## CL 32:2_36:3

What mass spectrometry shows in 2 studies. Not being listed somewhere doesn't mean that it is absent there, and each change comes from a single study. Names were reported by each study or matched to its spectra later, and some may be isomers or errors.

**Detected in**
kidney (Mus musculus): 1 study
liver (Mus musculus): 1 study
skeletal muscle (Mus musculus): 1 study

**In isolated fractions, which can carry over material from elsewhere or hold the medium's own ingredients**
heart, mitochondria (Mus musculus): 1 study